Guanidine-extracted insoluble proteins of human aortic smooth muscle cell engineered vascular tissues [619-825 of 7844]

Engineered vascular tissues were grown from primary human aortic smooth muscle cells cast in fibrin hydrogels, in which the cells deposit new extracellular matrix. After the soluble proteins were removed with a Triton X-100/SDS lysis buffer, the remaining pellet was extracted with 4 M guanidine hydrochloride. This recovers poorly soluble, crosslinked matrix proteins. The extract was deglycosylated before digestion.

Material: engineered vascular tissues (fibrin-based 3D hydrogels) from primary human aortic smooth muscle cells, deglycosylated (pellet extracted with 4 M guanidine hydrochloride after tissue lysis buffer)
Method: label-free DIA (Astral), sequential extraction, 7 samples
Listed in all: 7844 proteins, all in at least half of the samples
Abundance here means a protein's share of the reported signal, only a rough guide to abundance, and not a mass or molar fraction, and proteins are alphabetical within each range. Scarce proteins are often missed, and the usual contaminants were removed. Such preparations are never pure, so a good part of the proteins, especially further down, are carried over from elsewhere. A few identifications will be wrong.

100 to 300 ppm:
Alanine--tRNA ligase, cytoplasmic (AARS1) [P49588]: known location: cytoplasm and nucleus; ATP-binding cassette sub-family F member 1 (ABCF1) [Q8NE71]: known location: cytoplasm and nucleus; Cytoplasmic aconitate hydratase (ACO1) [P21399]: known location: cytoplasm and cytosol; Acyl-coenzyme A thioesterase 9, mitochondrial (ACOT9) [Q9Y305]: known location: mitochondrion; Low molecular weight phosphotyrosine protein phosphatase (ACP1) [P24666]: known location: cytoplasm; Fatty acid CoA ligase Acsl3 (ACSL3) [O95573]: known location: mitochondrion and peroxisome; Beta-actin-like protein 2 (ACTBL2) [Q562R1]: known location: cytoplasm and cytoskeleton; Alpha-actinin-4 (ACTN4) [O43707]: known location: nucleus and cytoplasm; Neuroblast differentiation-associated protein AHNAK (AHNAK) [Q09666]: known location: nucleus; Activator of 90 kDa heat shock protein ATPase homolog 1 (AHSA1) [O95433]: known location: cytoplasm and cytosol; Aminoacyl tRNA synthase complex-interacting multifunctional protein 1 (AIMP1) [Q12904]: known location: nucleus and cytoplasm; GTP:AMP phosphotransferase AK3, mitochondrial (AK3) [Q9UIJ7]: known location: mitochondrion; Aldo-keto reductase family 1 member A1 (AKR1A1) [P14550]: known location: cytoplasm and cytosol; Aflatoxin B1 aldehyde reductase member 2 (AKR7A2) [O43488]: known location: mitochondrion and Golgi; Aldehyde dehydrogenase, mitochondrial (ALDH2) [P05091]: known location: mitochondrion; Alpha-aminoadipic semialdehyde dehydrogenase (ALDH7A1) [P49419]: known location: cytoplasm and cytosol; AP-2 complex subunit sigma (AP2S1) [P53680]: known location: cell membrane and membrane.
AP-3 complex subunit beta-1 (AP3B1) [O00203]: known location: cytoplasmic vesicle and clathrin-coated vesicle membrane; DNA repair nuclease/redox regulator APEX1 (APEX1) [P27695]: known location: nucleus and nucleolus; Serine/threonine-protein kinase A-Raf (ARAF) [P10398]; ADP-ribosylation factor 6 (ARF6) [P62330]: known location: cytoplasm and cytosol; ADP-ribosylation factor-like protein 3 (ARL3) [P36405]: known location: Golgi and cytoplasm; Actin-related protein 2/3 complex subunit 5 (ARPC5) [O15511]: known location: cytoplasm and cytoskeleton; Argininosuccinate synthase (ASS1) [P00966]: known location: cytoplasm and cytosol; Plasma membrane calcium-transporting ATPase 4 (ATP2B4) [P23634]: known location: cell membrane and cell projection; ATP synthase F(0) complex subunit g, mitochondrial (ATP5MG) [O75964]: known location: mitochondrion; V-type proton ATPase 116 kDa subunit a 1 (ATP6V0A1) [Q29466]: known location: cytoplasmic vesicle and clathrin-coated vesicle membrane; V-type proton ATPase subunit H (ATP6V1H) [Q9UI12]: known location: cytoplasmic vesicle and clathrin-coated vesicle membrane; Ribosome biogenesis protein BOP1 (BOP1) [Q14137]: known location: nucleus and nucleolus; Ribosome biogenesis protein BRX1 homolog (BRIX1) [Q8TDN6]: known location: nucleus and nucleolus; Mitotic checkpoint protein BUB3 (BUB3) [O43684]: known location: nucleus and chromosome; Multifunctional protein CAD (CAD) [P27708]: known location: cytoplasm and nucleus; Calumenin (CALU) [O43852]: known location: endoplasmic reticulum and Golgi; Cullin-associated NEDD8-dissociated protein 1 (CAND1) [A7MBJ5]: known location: cytoplasm and nucleus.
Cell cycle and apoptosis regulator protein 2 (CCAR2) [Q8N163]: known location: nucleus and cytoplasm; CCN family member 1 (CCN1) [O00622]: known location: secreted; T-complex protein 1 subunit delta (CCT4) [P50991]: known location: cytoplasm and melanosome; Hsp90 co-chaperone Cdc37 (CDC37) [Q16543]: known location: cytoplasm; Cell migration-inducing and hyaluronan-binding protein (CEMIP) [Q8WUJ3]: known location: nucleus and cytoplasm; Cofilin-2 (CFL2) [Q148F1]: known location: nucleus and cytoplasm; MICOS complex subunit MIC19 (CHCHD3) [Q9NX63]: known location: mitochondrion and cytoplasm; Chromodomain-helicase-DNA-binding protein 4 (CHD4) [Q14839]: known location: nucleus and cytoplasm; Charged multivesicular body protein 4b (CHMP4B) [Q9H444]: known location: cytoplasm and cytosol; Cytosolic non-specific dipeptidase (CNDP2) [Q96KP4]: known location: cytoplasm; 2',3'-cyclic-nucleotide 3'-phosphodiesterase (CNP) [P09543]: known location: membrane and melanosome; Collagen alpha-1(XII) chain (COL12A1) [Q99715]: known location: secreted and extracellular space; Collagen alpha-1(XVI) chain (COL16A1) [Q07092]: known location: secreted and extracellular space; Collagen alpha-1(VIII) chain (COL8A1) [P27658]: known location: secreted and extracellular space; Copine-1 (CPNE1) [Q99829]: known location: nucleus and cytoplasm; Copine-3 (CPNE3) [O75131]: known location: nucleus and cytoplasm; Cleavage and polyadenylation specificity factor subunit 6 (CPSF6) [Q0P5D2]: known location: nucleus and nucleoplasm.
Cysteine-rich protein 2 (CRIP2) [P52943]; Citrate synthase, mitochondrial (CS) [O75390]: known location: mitochondrion; Cystatin-B (CSTB) [P04080]: known location: cytoplasm and nucleus; Dipeptidyl peptidase 1 (CTSC) [P53634]: known location: lysosome; Cathepsin K (CTSK) [P43235]: known location: lysosome and secreted; NADH-cytochrome b5 reductase 1 (CYB5R1) [Q9UHQ9]: known location: membrane; Drebrin-like protein (DBNL) [Q9UJU6]: known location: cytoplasm and cytoskeleton; Lipoamide acyltransferase component of branched-chain alpha-keto acid dehydrogenase complex, mitochondrial (DBT) [P11182]: known location: mitochondrion; Nucleolar RNA helicase 2 (DDX21) [Q9NR30]: known location: nucleus and nucleolus; Probable ATP-dependent RNA helicase DDX6 (DDX6) [P26196]: known location: cytoplasm and p-body; DnaJ homolog subfamily A member 2 (DNAJA2) [O60884]: known location: membrane; DnaJ homolog subfamily C member 3 (DNAJC3) [Q13217]: known location: endoplasmic reticulum; Early endosome antigen 1 (EEA1) [Q15075]: known location: cytoplasm and early endosome membrane; Elongation factor 1-alpha 2 (EEF1A2) [Q05639]: known location: endoplasmic reticulum; Eukaryotic translation initiation factor 3 subunit A (EIF3A) [Q14152]: known location: cytoplasm; Eukaryotic translation initiation factor 3 subunit C (EIF3C) [Q99613]: known location: cytoplasm; Eukaryotic translation initiation factor 4 gamma 1 (EIF4G1) [Q04637]: known location: cytoplasm and nucleus.
Eukaryotic translation initiation factor 6 (EIF6) [P56537]: known location: cytoplasm and nucleus; Gamma-enolase (ENO2) [P09104]: known location: cytoplasm and cell membrane; ERO1-like protein alpha (ERO1A) [Q96HE7]: known location: endoplasmic reticulum and Golgi; Endoplasmic reticulum resident protein 44 (ERP44) [Q9BS26]: known location: endoplasmic reticulum; Protein FAM98A (FAM98A) [Q8NCA5]; NADPH:adrenodoxin oxidoreductase, mitochondrial (FDXR) [P22570]: known location: mitochondrion; Fermitin family homolog 2 (FERMT2) [Q96AC1]: known location: cytoplasm and cell cortex; Fibroleukin (FGL2) [Q14314]: known location: secreted; Flotillin-1 (FLOT1) [O75955]: known location: cell membrane and endosome; Far upstream element-binding protein 3 (FUBP3) [Q96I24]: known location: nucleus; Polypeptide N-acetylgalactosaminyltransferase 2 (GALNT2) [Q10471]: known location: Golgi and secreted; H/ACA ribonucleoprotein complex subunit 1 (GAR1) [Q9NY12]: known location: nucleus and nucleolus; Rab GDP dissociation inhibitor alpha (GDI1) [P31150]: known location: cytoplasm and Golgi; Guanine nucleotide-binding protein subunit alpha-11 (GNA11) [P29992]: known location: cell membrane and cytoplasm; Guanine nucleotide-binding protein G(I)/G(S)/G(T) subunit beta-2 (GNB2) [P11017]: known location: cytoplasm and perinuclear region; Guanine nucleotide-binding protein-like 3 (GNL3) [Q9BVP2]: known location: nucleus and nucleolus; Gremlin-1 (GREM1) [O60565]: known location: secreted.
Glutathione S-transferase kappa 1 (GSTK1) [Q9Y2Q3]: known location: peroxisome; Histone deacetylase 1 (HDAC1) [Q13547]: known location: nucleus; Beta-hexosaminidase subunit beta (HEXB) [P07686]: known location: lysosome and cytoplasmic vesicle; 3-hydroxyacyl-CoA dehydrogenase type-2 (HSD17B10) [Q99714]: known location: mitochondrion; Heat shock 70 kDa protein 4 (HSPA4) [P34932]: known location: cytoplasm; 10 kDa heat shock protein, mitochondrial (HSPE1) [P61603]: known location: mitochondrion; Isoleucine--tRNA ligase, mitochondrial (IARS2) [Q9NSE4]: known location: mitochondrion; Gamma-interferon-inducible protein 16 (IFI16) [Q16666]: known location: nucleus and cytoplasm; Insulin-like growth factor 2 mRNA-binding protein 3 (IGF2BP3) [O00425]: known location: nucleus and cytoplasm; Interleukin enhancer-binding factor 2 (ILF2) [Q12905]: known location: nucleus and nucleolus; Insulin (INS) [P01308]: known location: secreted; Lysine--tRNA ligase (KARS1) [Q15046]: known location: cytoplasm and cytosol; Importin subunit beta-1 (KPNB1) [Q14974]: known location: cytoplasm and nucleus; Laminin subunit alpha-5 (LAMA5) [O15230]: known location: secreted and extracellular space; Laminin subunit beta-2 (LAMB2) [P55268]: known location: secreted and extracellular space; Glutathione S-transferase LANCL1 (LANCL1) [O43813]: known location: cytoplasm and cell membrane; Cytosol aminopeptidase (LAP3) [P28838]: known location: cytoplasm.
Leucine--tRNA ligase, cytoplasmic (LARS1) [Q9P2J5]: known location: cytoplasm; Galectin-3-binding protein (LGALS3BP) [Q08380]: known location: secreted and extracellular space; Leucine-rich repeat-containing protein 17 (LRRC17) [Q8N6Y2]: known location: secreted and extracellular space; Leukotriene A-4 hydrolase (LTA4H) [P09960]: known location: cytoplasm; Mitogen-activated protein kinase kinase kinase kinase 4 (MAP4K4) [O95819]: known location: cytoplasm; Muscleblind-like protein 1 (MBNL1) [Q9NR56]: known location: nucleus and cytoplasm; Membrane-bound acylglycerophosphatidylinositol O-acyltransferase MBOAT7 (MBOAT7) [Q96N66]: known location: endoplasmic reticulum; Methyl-CpG-binding protein 2 (MECP2) [P51608]: known location: nucleus; 72 kDa type IV collagenase (MMP2) [P08253]: known location: secreted and extracellular space; C-type mannose receptor 2 (MRC2) [Q9UBG0]: known location: membrane; Moesin (MSN) [P26038]: known location: cell membrane and cytoplasm; Mitochondrial carrier homolog 2 (MTCH2) [Q9Y6C9]: known location: mitochondrion; C-1-tetrahydrofolate synthase, cytoplasmic (MTHFD1) [P11586]: known location: cytoplasm; Myoferlin (MYOF) [Q9NZM1]: known location: cell membrane and nucleus; Nucleosome assembly protein 1-like 1 (NAP1L1) [A6H767]: known location: nucleus and melanosome; NADH dehydrogenase [ubiquinone] 1 alpha subcomplex subunit 10, mitochondrial (NDUFA10) [O95299]: known location: mitochondrion; Cytochrome c oxidase subunit NDUFA4 (NDUFA4) [O00483]: known location: mitochondrion.
NADH dehydrogenase [ubiquinone] 1 alpha subcomplex subunit 9, mitochondrial (NDUFA9) [Q16795]: known location: mitochondrion; NADH-ubiquinone oxidoreductase 75 kDa subunit, mitochondrial (NDUFS1) [P28331]: known location: mitochondrion; NADH dehydrogenase [ubiquinone] iron-sulfur protein 7, mitochondrial (NDUFS7) [O75251]: known location: mitochondrion; NADH dehydrogenase [ubiquinone] flavoprotein 1, mitochondrial (NDUFV1) [P49821]: known location: mitochondrion; Nuclear factor 1 C-type (NFIC) [P08651]: known location: nucleus; Protein Niban 2 (NIBAN2) [Q96TA1]: known location: cytoplasm and cytosol; Nucleoside diphosphate kinase B (NME2) [P22392]: known location: cytoplasm and cell projection; NAD(P) transhydrogenase, mitochondrial (NNT) [Q13423]: known location: mitochondrion; Puromycin-sensitive aminopeptidase (NPEPPS) [P55786]: known location: cytoplasm and cytosol; Vesicle-fusing ATPase (NSF) [P46459]: known location: cytoplasm; Cleavage and polyadenylation specificity factor subunit 5 (NUDT21) [O43809]: known location: nucleus and cytoplasm; Nuclear mitotic apparatus protein 1 (NUMA1) [Q14980]: known location: nucleus and nucleoplasm; Succinyl-CoA:3-ketoacid coenzyme A transferase 1, mitochondrial (OXCT1) [P55809]: known location: mitochondrion; Prolyl 3-hydroxylase 3 (P3H3) [Q8IVL6]: known location: endoplasmic reticulum; Platelet-activating factor acetylhydrolase IB subunit beta (PAFAH1B1) [P43034]: known location: cytoplasm and cytoskeleton; PALM2-AKAP2 fusion protein (PALM2AKAP2) [Q9Y2D5]: known location: apical cell membrane; Pappalysin-1 (PAPPA) [Q13219]: known location: secreted.
Bifunctional 3'-phosphoadenosine 5'-phosphosulfate synthase 1 (PAPSS1) [O43252]; Bifunctional 3'-phosphoadenosine 5'-phosphosulfate synthase 2 (PAPSS2) [O95340]; Protein disulfide-isomerase A5 (PDIA5) [Q14554]: known location: endoplasmic reticulum; PDZ and LIM domain protein 4 (PDLIM4) [P50479]: known location: cytoplasm and cytoskeleton; ATP-dependent 6-phosphofructokinase, liver type (PFKL) [P17858]: known location: cytoplasm; 6-phosphogluconolactonase (PGLS) [O95336]: known location: cytoplasm; Phosphoglucomutase-1 (PGM1) [P36871]: known location: cytoplasm; Phosphoacetylglucosamine mutase (PGM3) [O95394]; D-3-phosphoglycerate dehydrogenase (PHGDH) [O43175]; Tissue-type plasminogen activator (PLAT) [P00750]: known location: secreted and extracellular space; Putative phospholipase B-like 2 (PLBD2) [Q8NHP8]: known location: lysosome; 5'-3' exonuclease PLD3 (PLD3) [Q8IV08]: known location: endoplasmic reticulum and lysosome; Serine/threonine-protein phosphatase PP1-alpha catalytic subunit (PPP1CA) [P62136]: known location: cytoplasm and nucleus; Serine/threonine-protein phosphatase PP1-beta catalytic subunit (PPP1CB) [P62140]: known location: cytoplasm and nucleus; Serine/threonine-protein phosphatase 2A 55 kDa regulatory subunit B alpha isoform (PPP2R2A) [P63151]; Peroxiredoxin-2 (PRDX2) [P32119]: known location: cytoplasm; Pre-mRNA-processing factor 19 (PRPF19) [Q9UMS4]: known location: nucleus and nucleoplasm.
Pre-mRNA-processing factor 40 homolog A (PRPF40A) [O75400]: known location: nucleus; Pre-mRNA-processing factor 6 (PRPF6) [O94906]: known location: nucleus and nucleoplasm; 26S proteasome non-ATPase regulatory subunit 1 (PSMD1) [Q99460]; 26S proteasome non-ATPase regulatory subunit 12 (PSMD12) [O00232]; 26S proteasome non-ATPase regulatory subunit 13 (PSMD13) [Q9UNM6]; 26S proteasome non-ATPase regulatory subunit 3 (PSMD3) [O43242]; 26S proteasome non-ATPase regulatory subunit 7 (PSMD7) [P51665]; Prostaglandin G/H synthase 1 (PTGS1) [P23219]: known location: microsome membrane and endoplasmic reticulum; Pyrroline-5-carboxylate reductase 2 (PYCR2) [Q96C36]: known location: cytoplasm and mitochondrion; Ras-related protein Rab-2A (RAB2A) [P61019]: known location: endoplasmic reticulum and melanosome; RNA-binding protein 39 (RBM39) [Q14498]: known location: nucleus; Regulator of chromosome condensation (RCC1) [P18754]: known location: nucleus and chromosome; Ribosome biogenesis regulatory protein homolog (RRS1) [Q15050]: known location: nucleus and nucleolus; Ras suppressor protein 1 (RSU1) [Q15404]; Sorting and assembly machinery component 50 homolog (SAMM50) [Q9Y512]: known location: mitochondrion and cytoplasm; Succinate dehydrogenase [ubiquinone] flavoprotein subunit, mitochondrial (SDHA) [P31040]: known location: mitochondrion; Protein SEC13 homolog (SEC13) [P55735]: known location: cytoplasmic vesicle and copii-coated vesicle membrane.
Protein transport protein Sec24D (SEC24D) [O94855]: known location: cytoplasmic vesicle and copii-coated vesicle membrane; Protein transport protein Sec61 subunit alpha isoform 1 (SEC61A1) [P61619]: known location: endoplasmic reticulum; Splicing factor 3B subunit 1 (SF3B1) [O75533]: known location: nucleus; Splicing factor 3B subunit 2 (SF3B2) [Q13435]: known location: nucleus; Splicing factor 3B subunit 3 (SF3B3) [A0JN52]: known location: nucleus; Sideroflexin-1 (SFXN1) [Q9H9B4]: known location: mitochondrion; Sideroflexin-3 (SFXN3) [Q9BWM7]: known location: mitochondrion; SH3 domain-binding glutamic acid-rich-like protein 3 (SH3BGRL3) [Q3ZCL8]: known location: cytoplasm and cytosol; U5 small nuclear ribonucleoprotein 40 kDa protein (SNRNP40) [Q96DI7]: known location: nucleus; Small nuclear ribonucleoprotein E (SNRPE) [A4FUI2]: known location: cytoplasm and cytosol; Beta-2-syntrophin (SNTB2) [Q13425]: known location: membrane and cytoplasmic vesicle; Sorting nexin-12 (SNX12) [Q9UMY4]: known location: membrane; Sorting nexin-9 (SNX9) [Q9Y5X1]: known location: cytoplasmic vesicle membrane and cell membrane; SPARC (SPARC) [P09486]: known location: secreted and extracellular space; Signal peptidase complex subunit 2 (SPCS2) [Q15005]: known location: endoplasmic reticulum; Serine/arginine-rich splicing factor 9 (SRSF9) [Q13242]: known location: nucleus; FACT complex subunit SSRP1 (SSRP1) [Q08945]: known location: nucleus and nucleolus.
Signal transducer and activator of transcription 1-alpha/beta (STAT1) [P42224]: known location: cytoplasm and nucleus; Dolichyl-diphosphooligosaccharide--protein glycosyltransferase subunit STT3B (STT3B) [Q8TCJ2]: known location: endoplasmic reticulum; Succinate--CoA ligase [GDP-forming] subunit beta, mitochondrial (SUCLG2) [Q96I99]: known location: mitochondrion; Nesprin-1 (SYNE1) [Q8NF91]: known location: nucleus and cytoplasm; THO complex subunit 5 (THOC5) [Q13769]: known location: nucleus and cytoplasm; Nucleolysin TIAR (TIAL1) [Q01085]: known location: nucleus and cytoplasm; Metalloproteinase inhibitor 1 (TIMP1) [P01033]: known location: secreted; Transmembrane 9 superfamily member 3 (TM9SF3) [Q9HD45]: known location: membrane; TP53-binding protein 1 (TP53BP1) [Q12888]: known location: nucleus and chromosome; Translationally-controlled tumor protein (TPT1) [P13693]: known location: cytoplasm; Transformer-2 protein homolog alpha (TRA2A) [Q13595]: known location: nucleus; TRIO and F-actin-binding protein (TRIOBP) [Q9H2D6]: known location: nucleus and cytoplasm; Thioredoxin-like protein 1 (TXNL1) [O43396]: known location: cytoplasm and nucleus; NEDD8-conjugating enzyme Ubc12 (UBE2M) [A3KN22]; Regulator of nonsense transcripts 1 (UPF1) [Q92900]: known location: cytoplasm and p-body; Ubiquitin carboxyl-terminal hydrolase 14 (USP14) [P54578]: known location: cytoplasm and cell membrane; Ubiquitin carboxyl-terminal hydrolase 5 (USP5) [P45974]: known location: cytoplasm and stress granule.
Transitional endoplasmic reticulum ATPase (VCP) [P55072]: known location: cytoplasm and cytosol; Tyrosine--tRNA ligase, cytoplasmic (YARS1) [P54577]: known location: cytoplasm and nucleus; 14-3-3 protein gamma (YWHAG) [P61981]: known location: cytoplasm and cytosol.